== ubiF, 3-demethoxyubiquinol 3-hydroxylase, Escherichia coli ==

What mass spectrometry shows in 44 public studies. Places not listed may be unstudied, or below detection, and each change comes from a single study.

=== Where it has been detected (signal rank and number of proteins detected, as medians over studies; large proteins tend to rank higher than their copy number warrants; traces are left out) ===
• cultured cells (Escherichia coli with Piromyces finnis) [no. 340 of 1600 (1 study)]
• cultured cells (Escherichia coli with Escherichia virus T7) [no. 1000 of 2700 (1 study)]
• cultured cells [no. 920 of 2000 (39 studies, middle half 810 to 1200)]
• cultured cells (Escherichia coli with Escherichia phage hildybeyeler) [no. 1200 of 2400 (1 study)]
• biofilm [no. 1100 of 2100 (2 studies, 1100 to 1200)]

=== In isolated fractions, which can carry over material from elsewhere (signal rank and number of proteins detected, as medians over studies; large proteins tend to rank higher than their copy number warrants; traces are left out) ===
• cultured cells, protein aggregates [no. 680 of 2400 (1 study)]

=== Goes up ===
• Escherichia coli K-12 DH5α cells grown in M9LB medium; early stationary phase vs exponential phase: 1.6× (n=3)
• engineered E. coli strain MX203 cultures; 0.05 mM IPTG vs no IPTG, phaB plasmid: 2× (n=3)

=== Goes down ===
• Escherichia coli MG1655 cells grown in LB; dnaKJ deletion vs wild type: 1.7× (n=2)
• Escherichia coli K-12 cells growing in LB; 90 min outgrowth vs stationary phase (0 min): 2.1× (n=2)
• Escherichia coli K-12 MG1655 cells grown in Gutnick minimal medium and nitrogen-starved for 24 h; hfq deletion vs wild type: 1.3× (n=3)
• engineered formatotrophic Escherichia coli K4 strains carrying the mevalonate pathway plasmid; evolved K4Me1 vs K4e parental strain, during mevalonate production: 1.5× (n=4)
• engineered formatotrophic Escherichia coli K4 strains carrying the mevalonate pathway plasmid; evolved K4Me2 vs K4e parental strain, during mevalonate production: 2.9× (n=4)
• engineered formatotrophic Escherichia coli K4 strains; evolved K4Me1 vs K4e parental strain: 1.7× (n=3)
• engineered formatotrophic Escherichia coli K4 strains; evolved K4Me2 vs K4e parental strain: 2.3× (n=3)